Title: ALDH1A1 – Aldehyde dehydrogenase 1A1 in Homo sapiens (entries 1 to 290 of 870)

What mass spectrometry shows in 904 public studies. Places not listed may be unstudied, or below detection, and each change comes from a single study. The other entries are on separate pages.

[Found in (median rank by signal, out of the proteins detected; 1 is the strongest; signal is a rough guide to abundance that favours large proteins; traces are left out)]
• A549 cells (Homo sapiens with Influenza B virus) | #4 of 5300 (1 study)
• UMRC-2 cells | #3 of 2400 (1 study)
• A549 cells (Homo sapiens with Severe acute respiratory syndrome coronavirus 2) | #4 of 4100 (4 studies, 4 to 12)
• upper respiratory tract swabs (Homo sapiens with Severe acute respiratory syndrome coronavirus 2) | #3 of 1200 (1 study)
• A549-hACE2 cells | #8 of 6700 (1 study)
• A549 cells | #8 of 6200 (33 studies, middle half 4 to 11)
• A549 cells (Homo sapiens with Influenza A virus) | #10 of 7100 (4 studies, 5 to 12)
• Huh-7 Lunet cells | #6 of 2700 (1 study)
• OV81.2 cells | #10 of 7200 (1 study)
• A549-hACE2 cells (Homo sapiens with Severe acute respiratory syndrome coronavirus 2) | #10 of 6700 (1 study)
• A549 cells (Homo sapiens with Simian adenovirus Y25 with Severe acute respiratory syndrome coronavirus 2) | #10 of 6400 (1 study)
• pancreatic islets | #9 of 4700 (3 studies, 5 to 61)
• anterior lens capsule | #10 of 5500 (1 study)
• A549-ACE2 cells (Homo sapiens with Severe acute respiratory syndrome-related coronavirus) | #11 of 5700 (1 study)
• A549-ACE2 cells | #11 of 5700 (3 studies, 11 to 30)
• A-498 cells | #12 of 5300 (2 studies, 7 to 17)
• A549-ACE2 cells (Homo sapiens with Severe acute respiratory syndrome coronavirus 2) | #14 of 5700 (3 studies, 8 to 24)
• A549 cells (Homo sapiens with Human adenovirus C serotype 5) | #15 of 5600 (1 study)
• Huh1 cells | #20 of 5900 (2 studies, 14 to 25)
• HepaRG cells | #12 of 2200 (3 studies, 11 to 14)
• pancreatic β-like cell spheroids | #13 of 2400 (1 study)
• Hs68 cells | #10 of 1200 (1 study)
• nasopharyngeal swab (Homo sapiens with Severe acute respiratory syndrome coronavirus 2) | #3 of 100 (1 study)
• primary hepatocytes | #21 of 4900 (3 studies, 20 to 42)
• Hep3B2.1-7 cells | #28 of 6600 (1 study)
• hepatocyte spheroids | #20 of 3200 (3 studies, 6 to 21)
• air-liquid interface bronchial epithelial cultures (Homo sapiens with Rhinovirus C) | #16 of 1900 (1 study)
• liver | #25 of 4700 (21 studies, middle half 14 to 38)
• exocrine pancreas | #28 of 5800 (2 studies, 24 to 33)
• skin-derived mast cells | #24 of 4100 (1 study)
• cancer-associated fibroblasts | #31 of 6700 (2 studies, 8 to 54)
• jejunal enterocytes | #32 of 6200 (1 study)
• adipose tissue mast cells | #23 of 3000 (1 study)
• skin mast cells | #23 of 2900 (1 study)
• nasal epithelium ALI culture | #28 of 4300 (1 study)
• lens | #13 of 880 (2 studies, 12 to 14)
• endothelial colony forming cells | #41 of 8300 (1 study)
• HCCLM3 cells | #35 of 5800 (1 study)
• jejunal mucosa | #37 of 6400 (1 study)
• mesangial cells | #39 of 6800 (1 study)
• SET-2 cells | #39 of 5900 (1 study)
• hepatocytes | #32 of 3500 (7 studies, 11 to 67)
• liver spheroids | #36 of 3700 (2 studies, 33 to 38)
• iris | #31 of 2800 (1 study)
• nasal epithelium ALI culture (Homo sapiens with Severe acute respiratory syndrome coronavirus 2) | #39 of 4300 (1 study)
• MIA PaCa-2 cells | #44 of 5100 (11 studies, middle half 36 to 72)
• tear fluid and conjunctival cells | #21 of 1100 (1 study)
• pancreas | #35 of 2600 (7 studies, 30 to 54)
• vestibular schwannoma | #16 of 530 (1 study)
• patient-derived tumoroids | #62 of 6600 (1 study)
• nasal secretions | #29 of 1400 (1 study)
• HT-29 cells | #66 of 6800 (5 studies, 44 to 430)
• intrahepatic cholangiocarcinoma cell lines | #42 of 2700 (1 study)
• cytotrophoblast progenitor cells | #51 of 2900 (1 study)
• pancreatic neuroendocrine neoplasm | #79 of 7000 (1 study)
• kidney tubulointerstitium | #78 of 6800 (1 study)
• choroid plexus organoids | #76 of 6300 (1 study)
• intestinal organoid monolayers (Homo sapiens with microbial community) | #79 of 6300 (1 study)
• myoblasts | #58 of 3400 (1 study)
• decidua | #44 of 1900 (1 study)
• cerebellar cortex | #40 of 1500 (1 study)
• liver endothelial cells | #96 of 8400 (1 study)
• pancreatic duct-like organoids | #78 of 5200 (2 studies, 71 to 84)
• dermal lymphatic endothelial cells | #75 of 4600 (1 study)
• Huh7 cells | #84 of 5600 (12 studies, middle half 17 to 190)
• tear fluid | #51 of 2100 (8 studies, middle half 40 to 68)
• HFF cells infected with parasites (Toxoplasma gondii with Homo sapiens) | #71 of 4000 (1 study)
• C3A cells | #66 of 3400 (1 study)
• small airway | #58 of 2600 (1 study)
• myoblasts (Homo sapiens with Zika virus) | #67 of 3300 (1 study)
• circulating osteoprogenitor cells | #63 of 2900 (1 study)
• lung airway cells | #47 of 1500 (1 study)
• metastatic pancreatic ductal adenocarcinoma tumor | #100 of 7000 (1 study)
• induced hepatocytes | #96 of 5900 (1 study)
• honeycomb cyst airway | #75 of 3500 (1 study)
• ocular surface | #51 of 1600 (1 study)
• ileum | #76 of 3500 (1 study)
• NCI-H660 cells | #130 of 9500 (1 study)
• seminal vesicle | #58 of 1800 (1 study)
• HepAD38 cells | #91 of 4400 (1 study)
• testis | #86 of 3900 (2 studies, 56 to 120)
• OV231 cells | #120 of 7200 (1 study)
• HepG2 cells | #110 of 6200 (19 studies, middle half 69 to 130)
• skin fibroblasts | #92 of 3800 (3 studies, 40 to 2500)
• BJ fibroblasts | #75 of 2500 (1 study)
• dermal microvascular endothelial cells | #120 of 6500 (1 study)
• adrenal gland | #120 of 6300 (3 studies, 69 to 140)
• Caki-2 cells | #72 of 2100 (2 studies, 36 to 110)
• Huh7 cells (Homo sapiens with SARS coronavirus) | #130 of 6500 (1 study)
• liver sinusoidal endothelial cells | #140 of 6800 (1 study)
• duodenum | #62 of 1300 (2 studies, 36 to 87)
• olfactory mucosa | #100 of 3300 (1 study)
• reticulocytes | #61 of 1200 (1 study)
• pancreatic tumor | #130 of 5100 (4 studies, 120 to 140)
• visceral adipose tissue | #86 of 2300 (3 studies, 16 to 120)
• small intestine epithelium | #54 of 890 (1 study)
• cerebellum | #110 of 3700 (5 studies, 37 to 150)
• MAST109 cells | #170 of 8700 (1 study)
• bile | #83 of 2000 (2 studies, 81 to 85)
• kidney | #96 of 2700 (10 studies, middle half 68 to 120)
• macrophages | #110 of 3600 (2 studies, 43 to 180)
• MEG-01 cells | #160 of 7300 (2 studies, 76 to 250)
• exocrine pancreas parenchyma | #94 of 2500 (1 study)
• KM12C cells | #160 of 6800 (1 study)
• liver metastasis | #160 of 7000 (1 study)
• enteroids | #150 of 6300 (1 study)
• internal thoracic artery endothelial cells | #100 of 3000 (1 study)
• colon submucosa/wall | #100 of 3000 (1 study)
• bronchoalveolar lavage fluid | #83 of 1800 (5 studies, 60 to 140)
• red blood cells | #43 of 490 (9 studies, middle half 34 to 45)
• KM12SM cells | #160 of 6700 (1 study)
• jejunal enteroids | #160 of 6700 (1 study)
• ovary | #120 of 3600 (2 studies)
• Mast97 cells | #190 of 8700 (1 study)
• Huh7 cells (Homo sapiens with MERS coronavirus) | #170 of 6900 (1 study)
• bone marrow reticulocytes | #86 of 1700 (1 study)
• skin tumor | #120 of 3500 (2 studies, 84 to 160)
• trigeminal ganglion | #100 of 2300 (1 study)
• Caco-2 cells (Homo sapiens with Severe acute respiratory syndrome coronavirus 2) | #150 of 5100 (4 studies, 88 to 850)
• pancreatic tumor epithelium | #120 of 3200 (1 study)
• SNU-475 cells | #70 of 1000 (1 study)
• nasal mucosa | #110 of 2400 (2 studies, 87 to 130)
• intestinal epithelial cell monolayers | #160 of 5500 (1 study)
• KCNR cells | #210 of 8700 (1 study)
• mobilized peripheral blood CD34+ cells | #200 of 8300 (1 study)
• appendix | #100 of 2000 (1 study)
• cerebral thrombus | #52 of 530 (1 study)
• colon mucosa | #140 of 3700 (4 studies, 100 to 180)
• UT-7 cells | #180 of 5900 (1 study)
• pancreatic ductal adenocarcinoma xenograft (Homo sapiens with Mus musculus) | #120 of 2800 (1 study)
• stem cell-derived islets | #160 of 4700 (1 study)
• LS174T cells | #140 of 3500 (1 study)
• thyroid | #100 of 1900 (3 studies, 70 to 220)
• umbilical vein endothelial cells | #170 of 5400 (5 studies, 130 to 660)
• foreskin fibroblasts | #130 of 3000 (3 studies, 120 to 420)
• C1R cells | #110 of 2200 (1 study)
• adrenal medulla | #120 of 2400 (1 study)
• colon organoids | #140 of 3300 (3 studies, 95 to 240)
• Caco-2 cells | #170 of 4500 (7 studies, 28 to 1500)
• liver perfusate | #34 of 170 (1 study)
• gastric cancer cell lines | #230 of 7500 (1 study)
• medulla oblongata | #140 of 2900 (1 study)
• HFF-1 cells (Homo sapiens with Human betaherpesvirus 5) | #190 of 5100 (1 study)
• thyroid gland | #170 of 4000 (3 studies, 120 to 290)
• KM12L4a cells | #200 of 5600 (1 study)
• VL-17A cells | #210 of 6100 (1 study)
• Purkinje cells | #160 of 3400 (1 study)
• mitral valve | #150 of 3000 (1 study)
• ACHN cells | #170 of 3400 (1 study)
• HFF-1 cells (Homo sapiens with Monkeypox virus) | #160 of 3000 (1 study)
• breast | #140 of 2300 (6 studies, 110 to 180)
• myotubes | #180 of 3700 (2 studies, 120 to 240)
• hepatocyte-like cells | #170 of 3300 (1 study)
• HFF-1 cells | #210 of 4700 (4 studies, 65 to 370)
• colon | #200 of 4300 (9 studies, middle half 170 to 280)
• transplanted colon organoids | #210 of 4700 (1 study)
• alveolar type 2 epithelial cells | #160 of 2600 (1 study)
• kidney tubules | #230 of 5000 (1 study)
• UM-UC-3 cells | #210 of 4100 (2 studies, 79 to 340)
• lymph node perfusate | #130 of 1500 (1 study)
• muscle-tendon tissue | #180 of 3000 (1 study)
• NCM460 cells | #120 of 1300 (1 study)
• sural nerve | #100 of 920 (1 study)
• terminal ileum | #130 of 1500 (1 study)
• Huh7 cells (Homo sapiens with Poliovirus) | #140 of 1800 (1 study)
• blood | #100 of 950 (3 studies, 75 to 540)
• synovial membrane | #280 of 7000 (1 study)
• pancreatic cancer cell lines | #200 of 3500 (1 study)
• RCC4 cells | #280 of 6300 (1 study)
• Huh7 cells (Homo sapiens with Severe acute respiratory syndrome coronavirus 2) | #270 of 5900 (2 studies, 85 to 460)
• intestine | #180 of 2400 (2 studies, 170 to 190)
• RERF-LC-KJ cells | #210 of 3300 (1 study)
• ascending colon | #180 of 2300 (1 study)
• KM12 cells | #280 of 5500 (2 studies, 120 to 440)
• temporal artery | #240 of 4200 (1 study)
• Huh7 cells (Homo sapiens with Zika virus) | #160 of 1800 (1 study)
• ileal surface epithelium | #120 of 1100 (1 study)
• peripheral nerve | #82 of 450 (1 study)
• mammary gland | #120 of 950 (1 study)
• tubulointerstitium | #140 of 1300 (1 study)
• lung | #220 of 3100 (11 studies, middle half 130 to 410)
• endometrium | #250 of 4000 (1 study)
• HUVEC | #320 of 6500 (5 studies, 150 to 1800)
• substantia nigra | #230 of 3200 (4 studies, 140 to 460)
• monocyte-derived macrophages | #240 of 3400 (9 studies, middle half 180 to 270)
• lung tumor | #280 of 4700 (5 studies, 160 to 900)
• prostate | #210 of 2500 (4 studies, 120 to 300)
• MKN cells | #200 of 2200 (1 study)
• kidney cortex | #230 of 3100 (3 studies, 90 to 640)
• blood outgrowth endothelial cells | #380 of 8300 (1 study)
• dermal interstitial fluid | #150 of 1300 (1 study)
• anus | #220 of 2600 (1 study)
• subcutaneous adipose tissue | #240 of 3100 (4 studies, 77 to 400)
• dental pulp | #130 of 870 (1 study)
• dermis | #220 of 2500 (2 studies, 170 to 260)
• pancreatic tumor stroma | #190 of 1900 (1 study)
• lung adenocarcinoma cells | #330 of 5600 (3 studies, 10 to 430)
• lymph node | #200 of 2000 (1 study)
• CFPAC-1 cells | #210 of 2200 (2 studies, 150 to 270)
• cardiac endothelial cells | #410 of 8400 (1 study)
• pancreatic stroma | #200 of 2000 (1 study)
• infrarenal aorta | #220 of 2300 (1 study)
• soleus muscle | #320 of 4700 (2 studies, 230 to 410)
• colorectal cancer organoids | #320 of 4600 (4 studies, 100 to 540)
• SW1463 cells | #440 of 8600 (1 study)
• H1944 cells | #240 of 2700 (1 study)
• hepatic progenitor cells | #280 of 3400 (1 study)
• bile duct | #250 of 2800 (2 studies, 100 to 400)
• carotid atherosclerotic plaque | #260 of 3000 (2 studies, 230 to 300)
• peritoneum | #87 of 320 (1 study)
• glomeruli | #300 of 3800 (2 studies, 230 to 380)
• Huh7 cells (Homo sapiens with Dengue virus) | #210 of 1800 (1 study)
• colorectal tumor | #310 of 4000 (5 studies, 180 to 760)
• aortic endothelial cells | #390 of 6100 (2 studies, 350 to 420)
• vertebra | #380 of 5700 (1 study)
• sputum | #160 of 960 (5 studies, 140 to 220)
• brainstem | #320 of 4000 (1 study)
• thrombus | #210 of 1800 (2 studies, 91 to 340)
• uterine fluid | #250 of 2400 (1 study)
• thoracic aorta | #430 of 6800 (1 study)
• right atrium | #380 of 5200 (2 studies, 330 to 420)
• gastric tumor tissue | #200 of 1500 (1 study)
• renal proximal tubular epithelial cells (Homo sapiens with BK polyomavirus) | #460 of 7500 (1 study)
• CD34+ bone marrow cells | #340 of 4100 (1 study)
• seminal plasma | #150 of 780 (1 study)
• pelvis | #400 of 5400 (1 study)
• pleura | #400 of 5500 (1 study)
• femoral artery | #330 of 3600 (1 study)
• renal proximal tubular epithelial cells | #480 of 7500 (1 study)
• LS180 cells | #580 of 11000 (1 study)
• kidney organoids | #350 of 3800 (2 studies, 260 to 440)
• colon goblet cells | #460 of 6800 (1 study)
• melanoma | #480 of 7300 (3 studies, 330 to 730)
• 3D intestinal model (Homo sapiens with Entamoeba histolytica) | #200 of 1200 (1 study)
• mural thrombus | #240 of 1700 (1 study)
• IGROV1 cells | #420 of 5200 (1 study)
• spleen | #330 of 3200 (1 study)
• skull | #380 of 4200 (2 studies, 350 to 400)
• coronary artery endothelial cells | #360 of 3900 (4 studies, 150 to 710)
• semen | #210 of 1300 (2 studies, 180 to 240)
• sonicate fluid | #260 of 1900 (2 studies, 210 to 310)
• 3D intestinal model | #200 of 1100 (1 study)
• kidney perfusate | #110 of 310 (1 study)
• retinal pigment epithelium | #520 of 7100 (1 study)
• CD34+ hematopoietic stem/progenitor cells | #520 of 7000 (1 study)
• kidney endothelial cells | #570 of 8500 (1 study)
• pancreatic stellate cells | #400 of 4200 (1 study)
• lens capsule | #160 of 680 (2 studies, 97 to 220)
• premotor cortex | #380 of 3700 (1 study)
• endothelial cells | #410 of 4300 (1 study)
• HEL cells | #470 of 5500 (1 study)
• bladder cancer cell lines | #440 of 4900 (1 study)
• organotypic epidermis | #520 of 6700 (1 study)
• carotid artery | #230 of 1200 (2 studies, 130 to 330)
• brain endothelial cells | #610 of 8500 (1 study)
• glomerulus | #260 of 1400 (5 studies, 96 to 600)
• aortic valve | #420 of 3800 (1 study)
• VCaP cells | #550 of 6300 (2 studies, 430 to 660)
• skeletal muscle | #320 of 2100 (17 studies, middle half 260 to 430)
• lung endothelial cells | #640 of 8500 (1 study)
• left atrium | #510 of 5300 (1 study)
• dermal fibroblasts | #540 of 5800 (4 studies, 26 to 1600)
• mature scar | #270 of 1400 (1 study)
• ovarian clear cell carcinoma cells | #570 of 6100 (1 study)
• olfactory bulb | #410 of 3000 (2 studies, 160 to 660)
• endometrial organoids | #240 of 1100 (1 study)
• dorsolateral prefrontal cortex | #400 of 2800 (1 study)
• left atrial appendage | #360 of 2200 (1 study)
• esophagus | #410 of 2800 (6 studies, 74 to 1200)
• uterosacral ligament | #230 of 870 (1 study)
• ovarian carcinoma | #520 of 4400 (1 study)
• type 1 skeletal muscle fibers | #350 of 1900 (1 study)
• AsPC-1 cells | #590 of 5300 (2 studies, 440 to 730)
• craniopharyngioma | #480 of 3600 (1 study)
• occipital artery | #520 of 4200 (1 study)
• lung alveoli | #340 of 1700 (1 study)
• prostate cancer organoids | #690 of 7100 (1 study)
• dentate gyrus | #570 of 4900 (1 study)
• urinary bladder | #560 of 4600 (1 study)
• urothelial tumor cells | #500 of 3700 (1 study)
• fibroblastic foci | #370 of 2000 (2 studies, 370 to 380)
• MUTZ-3 cells | #550 of 4200 (1 study)
• tumor | #680 of 6200 (1 study)
• Ewing sarcoma xenograft tumors (Homo sapiens with Mus musculus) | #650 of 5600 (1 study)
• right ventricle myocardium | #450 of 2600 (1 study)
• teratoma | #520 of 3400 (1 study)
• epithelium overlying fibroblastic foci | #450 of 2500 (1 study)
• cerebral cortex | #660 of 5500 (5 studies, 540 to 1500)
• skeletal muscle fibers | #430 of 2300 (6 studies, 210 to 730)
• proximal colon | #360 of 1600 (1 study)